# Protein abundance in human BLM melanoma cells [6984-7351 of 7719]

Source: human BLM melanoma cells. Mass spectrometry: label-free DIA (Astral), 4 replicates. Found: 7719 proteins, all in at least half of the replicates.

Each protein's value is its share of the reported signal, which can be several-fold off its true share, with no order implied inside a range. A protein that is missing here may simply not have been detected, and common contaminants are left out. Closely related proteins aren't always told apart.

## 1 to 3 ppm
• Protein ABHD13 (ABHD13)
• Costars family protein ABRACL (ABRACL)
• Acyl-coenzyme A synthetase ACSM3, mitochondrial (ACSM3)
• AarF domain-containing protein kinase 1 (ADCK1)
• AFG1-like ATPase (AFG1L)
• N(4)-(beta-N-acetylglucosaminyl)-L-asparaginase (AGA)
• A-kinase-interacting protein 1 (AKIP1)
• Aldehyde dehydrogenase family 3 member B1 (ALDH3B1)
• AMP deaminase 2 (AMPD2)
• AMP deaminase 3 (AMPD3)
• Ankyrin repeat domain-containing protein 49 (ANKRD49)
• AP-5 complex subunit sigma-1 (AP5S1)
• Amyloid-beta A4 precursor protein-binding family A member 2 (APBA2)
• Apoptosis-resistant E3 ubiquitin protein ligase 1 (AREL1)
• Rho GTPase-activating protein 19 (ARHGAP19)
• Rho GTPase-activating protein 32 (ARHGAP32)
• Rho GTPase-activating protein 45 (ARHGAP45)
• Rho guanine nucleotide exchange factor 9 (ARHGEF9)
• Armadillo repeat-containing protein 5 (ARMC5)
• Histone-lysine N-methyltransferase ASH1L (ASH1L)
• Phospholipid-transporting ATPase IC (ATP8B1)
• Probable phospholipid-transporting ATPase IIB (ATP9B)
• Bcl-2 homologous antagonist/killer (BAK1)
• Protein BANP (BANP)
• Bcl-2-like protein 12 (BCL2L12)
• BRD4-interacting chromatin-remodeling complex-associated protein (BICRA)
• Golgin-45 (BLZF1)
• Zinc finger protein basonuclin-1 (BNC1)
• BLOC-1-related complex subunit 7 (BORCS7)
• Breast cancer type 2 susceptibility protein (BRCA2)
• Transcription factor IIIB 50 kDa subunit (BRF2)
• Serine/threonine-protein kinase BRSK2 (BRSK2)
• Bromodomain and WD repeat-containing protein 1 (BRWD1)
• BTB/POZ domain-containing protein 1 (BTBD1)
• Uncharacterized protein C1orf159 (C1orf159)
• Complement C4-A (C4A/C4B)
• Caspase recruitment domain-containing protein 8 (CARD8)
• CASP8-associated protein 2 (CASP8AP2)
• Coiled-coil domain-containing protein 14 (CCDC14)
• Coiled-coil domain-containing protein 32 (CCDC32)
• Coiled-coil domain-containing protein 71 (CCDC71)
• G1/S-specific cyclin-D3 (CCND3)
• Cell cycle progression protein 1 (CCPG1)
• CD109 antigen (CD109)
• Cyclin-dependent kinase 14 (CDK14)
• Centromere protein N (CENPN)
• Centrosomal protein 20 (CEP20)
• Centrosomal protein of 83 kDa (CEP83)
• Inactive glycosyltransferase 25 family member 3 (CERCAM)
• Cysteine-rich hydrophobic domain-containing protein 2 (CHIC2)
• Chondroitin sulfate synthase 2 (CHPF)
• Carbohydrate sulfotransferase 10 (CHST10)
• Carbohydrate sulfotransferase 3 (CHST3)
• H(+)/Cl(-) exchange transporter 6 (CLCN6)
• CKLF-like MARVEL transmembrane domain-containing protein 3 (CMTM3)
• Collagen alpha-1(XVIII) chain (COL18A1)
• Coatomer subunit zeta-2 (COPZ2)
• CREB-regulated transcription coactivator 3 (CRTC3)
• CST complex subunit CTC1 (CTC1)
• Carboxy-terminal domain RNA polymerase II polypeptide A small phosphatase 1 (CTDSP1)
• CTD small phosphatase-like protein (CTDSPL)
• Coxsackievirus and adenovirus receptor (CXADR)
• Cytochrome P450 2U1 (CYP2U1)
• Cell cycle regulator of non-homologous end joining (CYREN)
• Disabled homolog 2-interacting protein (DAB2IP)
• DDB1- and CUL4-associated factor 12 (DCAF12)
• DDB1- and CUL4-associated factor 5 (DCAF5)
• Differentially expressed in FDCP 8 homolog (DEF8)
• Diacylglycerol kinase delta (DGKD)
• Disco-interacting protein 2 homolog C (DIP2C)
• DnaJ homolog subfamily C member 24 (DNAJC24)
• DNA (cytosine-5)-methyltransferase 3A (DNMT3A)
• Diphthine methyltransferase (DPH7)
• Probable C-mannosyltransferase DPY19L4 (DPY19L4)
• DNA damage-regulated autophagy modulator protein 2 (DRAM2)
• Transcription factor E2F4 (E2F4)
• Transcription factor E4F1 (E4F1)
• ER degradation-enhancing alpha-mannosidase-like protein 1 (EDEM1)
• EEIG family member 2 (EEIG2)
• Zinc phosphodiesterase ELAC protein 1 (ELAC1)
• ER membrane protein complex subunit 9 (EMC9)
• Ectoderm-neural cortex protein 1 (ENC1)
• Ectonucleoside triphosphate diphosphohydrolase 6 (ENTPD6)
• Band 4.1-like protein 1 (EPB41L1)
• Receptor tyrosine-protein kinase erbB-2 (ERBB2)
• N-acetyltransferase ESCO1 (ESCO1)
• Protein EVI2B (EVI2B)
• Exostosin-1 (EXT1)
• Protein FAM193A (FAM193A)
• Protein FAM53C (FAM53C)
• Protein FAM8A1 (FAM8A1)
• Fanconi anemia group B protein (FANCB)
• E3 ubiquitin-protein ligase FANCL (FANCL)
• Probable fibrosin-1 (FBRS)
• Fibrosin-1-like protein (FBRSL1)
• F-box only protein 4 (FBXO4)
• F-box only protein 41 (FBXO41)
• F-box only protein 44 (FBXO44)
• FHF complex subunit HOOK-interacting protein 2B (FHIP2B)
• Folliculin-interacting protein 1 (FNIP1)
• Fibroblast growth factor receptor substrate 2 (FRS2)
• Frataxin, mitochondrial (FXN)
• Frizzled-7 (FZD7)
• Fizzy-related protein homolog (FZR1)
• GA-binding protein subunit beta-2 (GABPB2)
• Granule associated Rac and RHOG effector protein 1 (GARRE1)
• GDP-D-glucose phosphorylase 1 (GDPGP1)
• Glucose-fructose oxidoreductase domain-containing protein 2 (GFOD2)
• GH3 domain-containing protein (GHDC)
• Guanine nucleotide-binding protein subunit beta-5 (GNB5)
• N-acetylglucosamine-1-phosphotransferase subunit gamma (GNPTG)
• G patch domain and ankyrin repeat-containing protein 1 (GPANK1)
• Glypican-1 (GPC1)
• General transcription factor 3C polypeptide 6 (GTF3C6)
• HLA class I histocompatibility antigen, alpha chain G (HLA-G)
• Serine protease HTRA1 (HTRA1)
• Non-homologous end joining factor IFFO1 (IFFO1/IFFO2)
• Intraflagellar transport protein 52 homolog (IFT52)
• Intraflagellar transport protein 70A (IFT70A)
• Mitochondrial inner membrane protease subunit 2 (IMMP2L)
• Inhibitor of growth protein 2 (ING2)
• Inhibitor of growth protein 3 (ING3)
• Inhibitor of growth protein 5 (ING5)
• INO80 complex subunit B (INO80B)
• INO80 complex subunit C (INO80C)
• Inositol polyphosphate multikinase (IPMK)
• Actin-binding protein IPP (IPP)
• Integrin alpha-1 (ITGA1)
• Inositol-trisphosphate 3-kinase C (ITPKC)
• Inositol 1,4,5-trisphosphate-gated calcium channel ITPR1 (ITPR1)
• Tyrosine-protein kinase JAK2 (JAK2)
• 2-oxoglutarate and iron-dependent oxygenase JMJD4 (JMJD4)
• Cysteine-rich protein 2-binding protein (KAT14)
• Lysine-specific demethylase 6A (KDM6A)
• Kelch domain-containing protein 10 (KLHDC10)
• Kelch-like protein 21 (KLHL21)
• Kelch-like protein 22 (KLHL22)
• Kelch-like protein 8 (KLHL8)
• Histone-lysine N-methyltransferase 2C (KMT2C)
• Histone-lysine N-methyltransferase KMT5C (KMT5C)
• LINE-1 retrotransposable element ORF1 protein (L1RE1)
• La-related protein 1B (LARP1B)
• LIM domain-binding protein 1 (LDB1)
• Galectin-related protein (LGALSL)
• LHFPL tetraspan subfamily member 2 protein (LHFPL2)
• Serine/threonine-protein kinase LMTK2 (LMTK2)
• Lysophospholipid acyltransferase LPCAT4 (LPCAT4)
• Phosphatidate phosphatase LPIN2 (LPIN2)
• Low-density lipoprotein receptor-related protein 10 (LRP10)
• U7 snRNA-associated Sm-like protein LSm11 (LSM11)
• Transcription factor MafK (MAFK)
• Membrane-associated guanylate kinase, WW and PDZ domain-containing protein 3 (MAGI3)
• Mastermind-like protein 2 (MAML2)
• Epididymis-specific alpha-mannosidase (MAN2B2)
• Dual specificity mitogen-activated protein kinase kinase 5 (MAP2K5)
• Dual specificity mitogen-activated protein kinase kinase 6 (MAP2K6)
• Mitogen-activated protein kinase kinase kinase kinase 2 (MAP4K2)
• Mitogen-activated protein kinase-binding protein 1 (MAPKBP1)
• E3 ubiquitin-protein ligase MARCHF6 (MARCHF6)
• Matrilin-2 (MATN2)
• Membrane-bound transcription factor site-1 protease (MBTPS1)
• Membrane-bound transcription factor site-2 protease (MBTPS2)
• NADP-dependent malic enzyme, mitochondrial (ME3)
• Male-enhanced antigen 1 (MEA1)
• Multiple epidermal growth factor-like domains protein 8 (MEGF8)
• Protein-L-histidine N-pros-methyltransferase (METTL9)
• E3 ubiquitin-protein ligase makorin-1 (MKRN1)
• Motile sperm domain-containing protein 1 (MOSPD1)
• M-phase phosphoprotein 9 (MPHOSPH9)
• Myocardin-related transcription factor A (MRTFA)
• Myb/SANT-like DNA-binding domain-containing protein 4 (MSANTD4)
• E3 ubiquitin-protein ligase MSL2 (MSL2)
• Methionyl-tRNA formyltransferase, mitochondrial (MTFMT)
• Peptide chain release factor 1-like, mitochondrial (MTRF1L)
• Structure-specific endonuclease subunit MUS81 (MUS81)
• Multivesicular body subunit 12B (MVB12B)
• Myogenesis-regulating glycosidase (MYORG)
• Deubiquitinase MYSM1 (MYSM1)
• NEDD4-binding protein 2-like 2 (N4BP2L2)
• N-alpha-acetyltransferase 80 (NAA80)
• Nucleus accumbens-associated protein 2 (NACC2)
• N-acetylglutamate synthase, mitochondrial (NAGS)
• Nuclear apoptosis-inducing factor 1 (NAIF1)
• Neurobeachin (NBEA)
• Nck-associated protein 5-like (NCKAP5L)
• Nuclear receptor coactivator 1 (NCOA1)
• Neuronal growth regulator 1 (NEGR1)
• Endonuclease 8-like 3 (NEIL3)
• Neugrin (NGRN)
• NHL repeat-containing protein 3 (NHLRC3)
• Nephrocystin-4 (NPHP4)
• Oxysterols receptor LXR-alpha (NR1H3/NR1H2)
• Histone-lysine N-methyltransferase, H3 lysine-36 specific (NSD1)
• tRNA (cytosine(34)-C(5))-methyltransferase, mitochondrial (NSUN3)
• Oxysterol-binding protein 2 (OSBP2)
• Oncostatin-M-specific receptor subunit beta (OSMR)
• OTU domain-containing protein 3 (OTUD3)
• Transmembrane prolyl 4-hydroxylase (P4HTM)
• PAXIP1-associated glutamate-rich protein 1 (PAGR1)
• Protein mono-ADP-ribosyltransferase PARP16 (PARP16)
• Polycomb group RING finger protein 1 (PCGF1)
• Phosphatidylcholine transfer protein (PCTP)
• Phosphoglucomutase-like protein 5 (PGM5)
• Sesquipedalian-1 (PHETA1)
• PHD finger protein 12 (PHF12)
• PH domain leucine-rich repeat-containing protein phosphatase 1 (PHLPP1)
• Serine/threonine-protein kinase N3 (PKN3)
• Homeobox protein PKNOX1 (PKNOX1)
• Pleckstrin homology domain-containing family N member 1 (PLEKHN1)
• Phospholipid transfer protein (PLTP)
• Calcium-independent phospholipase A2-gamma (PNPLA8)
• DNA polymerase eta (POLH)
• DNA polymerase kappa (POLK)
• DNA polymerase lambda (POLL)
• DNA-directed RNA polymerase III subunit RPC8 (POLR3H)
• POU domain, class 2, transcription factor 2 (POU2F2)
• Pancreatic progenitor cell differentiation and proliferation factor (PPDPF)
• Serine/threonine-protein phosphatase 2A regulatory subunit B'' subunit beta (PPP2R3B)
• Inactive tyrosine-protein kinase PRAG1 (PRAG1)
• Protein kinase C epsilon type (PRKCE)
• Presenilin-2 (PSEN2)
• Homologous-pairing protein 2 homolog (PSMC3IP)
• Tyrosine-protein phosphatase non-receptor type 21 (PTPN21)
• Rab11 family-interacting protein 2 (RAB11FIP2)
• DNA repair protein RAD51 homolog 4 (RAD51D)
• RPA-related protein RADX (RADX)
• Rap guanine nucleotide exchange factor 1 (RAPGEF1)
• Ras association domain-containing protein 3 (RASSF3)
• Reticulophagy regulator 2 (RETREG2)
• E3 ubiquitin-protein ligase rififylin (RFFL)
• Regulator of G-protein signaling 20 (RGS20)
• Chaperone Ric-8B (RIC8B)
• RILP-like protein 2 (RILPL2)
• E3 ubiquitin-protein ligase RNF10 (RNF10)
• Ribosomal protein S6 kinase delta-1 (RPS6KC1)
• RNA pseudouridylate synthase domain-containing protein 1 (RPUSD1)
• Retrotransposon Gag-like protein 8C (RTL8C/RTL8B/RTL8A)
• Rotatin (RTTN)
• RWD domain-containing protein 3 (RWDD3)
• Protein salvador homolog 1 (SAV1)
• Myotubularin-related protein 13 (SBF2)
• Semaphorin-4C (SEMA4C)
• Sentrin-specific protease 5 (SENP5)
• Sentrin-specific protease 7 (SENP7)
• Histone-lysine N-methyltransferase SETD1B (SETD1B)
• Serine/threonine-protein kinase Sgk3 (SGK3)
• SH3 and multiple ankyrin repeat domains protein 1 (SHANK1)
• E3 ubiquitin-protein ligase SHPRH (SHPRH)
• Sialin (SLC17A5)
• Kidney mitochondrial carrier protein 1 (SLC25A30)
• GDP-fucose transporter 1 (SLC35C1)
• Sodium- and chloride-dependent glycine transporter 1 (SLC6A9)
• Small integral membrane protein 8 (SMIM8)
• Sphingomyelin phosphodiesterase 2 (SMPD2)
• Sorting nexin-13 (SNX13)
• Sorting nexin-16 (SNX16)
• Sorting nexin-19 (SNX19)
• Spindlin-2A (SPIN2A/SPIN2B)
• DNA-dependent metalloprotease SPRTN (SPRTN)
• Sterol regulatory element-binding protein 1 (SREBF1)
• Sterol regulatory element-binding protein 2 (SREBF2)
• Calcium-responsive transactivator (SS18L1)
• Single-stranded DNA-binding protein 3 (SSBP3)
• Single-stranded DNA-binding protein 4 (SSBP4)
• Protein phosphatase Slingshot homolog 2 (SSH2)
• Afadin- and alpha-actinin-binding protein (SSX2IP)
• Stimulator of interferon genes protein (STING1)
• Serine/threonine-protein kinase 16 (STK16)
• CST complex subunit STN1 (STN1)
• Striatin-interacting protein 2 (STRIP2)
• Transcription factor SPT20 homolog (SUPT20H)
• KICSTOR complex protein SZT2 (SZT2)
• TGF-beta-activated kinase 1 and MAP3K7-binding protein 3 (TAB3)
• Threonine aspartase 1 (TASP1)
• Deoxyribonuclease TATDN3 (TATDN3)
• TBC1 domain family member 7 (TBC1D7)
• TBC1 domain family member 8 (TBC1D8)
• Transcription elongation factor A protein 2 (TCEA2)
• Trichoplein keratin filament-binding protein (TCHP)
• Tudor domain-containing protein 7 (TDRD7)
• Transcriptional enhancer factor TEF-5 (TEAD3)
• Tubulin epsilon and delta complex protein 1 (TEDC1)
• Transcription factor CP2-like protein 1 (TFCP2L1)
• Tigger transposable element-derived protein 5 (TIGD5)
• Mitochondrial import inner membrane translocase subunit Tim9 (TIMM9)
• TLE family member 5 (TLE5)
• TM2 domain-containing protein 1 (TM2D1)
• Transmembrane protein 102 (TMEM102)
• Transmembrane protein 120A (TMEM120A)
• Transmembrane protein 208 (TMEM208)
• Transmembrane protein 40 (TMEM40)
• Mechanosensitive cation channel TMEM63A (TMEM63A)
• Tumor necrosis factor alpha-induced protein 8-like protein 1 (TNFAIP8L1)
• Poly [ADP-ribose] polymerase tankyrase-1 (TNKS)
• Tensin-1 (TNS1)
• E3 ubiquitin-protein ligase Topors (TOPORS)
• Torsin-2A (TOR2A)
• Trafficking protein particle complex subunit 10 (TRAPPC10)
• Tripartite motif-containing protein 46 (TRIM46)
• E3 ubiquitin-protein ligase TRIM68 (TRIM68)
• Tetratricopeptide repeat protein 33 (TTC33)
• Tetratricopeptide repeat protein 7B (TTC7B)
• Protein tweety homolog 3 (TTYH3)
• Tumor suppressor candidate gene 1 protein (TUSC1)
• Ubinuclein-2 (UBN2)
• UBX domain-containing protein 8 (UBXN8)
• Ubiquinol-cytochrome-c reductase complex assembly factor 3 (UQCC3)
• Ubiquitin carboxyl-terminal hydrolase 38 (USP38)
• Ubiquitin carboxyl-terminal hydrolase 42 (USP42)
• Ventricular zone-expressed PH domain-containing protein homolog 1 (VEPH1)
• Intermembrane lipid transfer protein VPS13B (VPS13B)
• WD repeat and FYVE domain-containing protein 2 (WDFY2)
• WASP homolog-associated protein with actin, membranes and microtubules (WHAMM)
• Protein Wnt-5b (WNT5B)
• Probable splicing factor YJU2B (YJU2B)
• Zinc finger and BTB domain-containing protein 17 (ZBTB17)
• Zinc finger and BTB domain-containing protein 40 (ZBTB40)
• Palmitoyltransferase ZDHHC18 (ZDHHC18)
• Protein zer-1 homolog (ZER1)
• Zinc finger protein ZFPM1 (ZFPM1)
• Zinc finger protein 276 (ZNF276)
• Zinc finger protein 292 (ZNF292)
• Zinc finger protein 618 (ZNF618)
• Zinc finger protein 672 (ZNF672)
• Zinc finger protein 770 (ZNF770)

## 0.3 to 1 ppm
• Ankyrin repeat and BTB/POZ domain-containing protein 2 (ABTB2)
• Beta-2 adrenergic receptor (ADRB2)
• Rho GTPase-activating protein 11A (ARHGAP11A)
• Zinc finger protein basonuclin-2 (BNC2)
• Protein BRICK1 (BRK1)
• UPF0547 protein C16orf87 (C16orf87)
• Zinc finger protein castor homolog 1 (CASZ1)
• Claudin-12 (CLDN12)
• EP300-interacting inhibitor of differentiation 1 (EID1)
• Constitutive coactivator of PPAR-gamma-like protein 2 (FAM120C)
• Protein FosB (FOSB)
• Beta-1,3-galactosyl-O-glycosyl-glycoprotein beta-1,6-N-acetylglucosaminyltransferase (GCNT1)
• INO80 complex subunit D (INO80D)
• Inositol-trisphosphate 3-kinase A (ITPKA)
• Lysine-specific demethylase 4B (KDM4B)
• Kinesin-like protein KIF24 (KIF24)
• KxDL motif-containing protein 1 (KXD1)
• LIM domain kinase 2 (LIMK2)
• Methylmalonic aciduria type A protein, mitochondrial (MMAA)
• ATP synthase F(0) complex subunit a (MT-ATP6)
• Methylenetetrahydrofolate reductase (NADPH) (MTHFR)
• Unconventional myosin-X (MYO10)
• Ninein (NIN)
• Nuclear receptor-interacting protein 1 (NRIP1)
• 5'-nucleotidase domain-containing protein 3 (NT5DC3)
• Pleckstrin homology domain-containing family M member 1 (PLEKHM1)
• Protein phosphatase 1 regulatory subunit 35 (PPP1R35)
• Required for excision 1-B domain-containing protein (REX1BD)
• GTP-binding protein Rit1 (RIT1)
• Ski-like protein (SKIL)
• Zinc transporter ZIP11 (SLC39A11)
• Guanine nucleotide exchange protein SMCR8 (SMCR8)
• Sperm surface protein Sp17 (SPA17)
• Tafazzin (TAFAZZIN)
• Terminal nucleotidyltransferase 4A (TENT4A)
• Transmembrane and coiled-coil domain-containing protein 4 (TMCO4)
• Transcriptional-regulating factor 1 (TRERF1)
• Very low-density lipoprotein receptor (VLDLR)
• Zinc finger protein with KRAB and SCAN domains 4 (ZKSCAN4)
• Zinc finger protein 410 (ZNF410)
• Zinc finger protein 414 (ZNF414)
• Zinc finger protein 446 (ZNF446)
• Zinc finger protein 689 (ZNF689)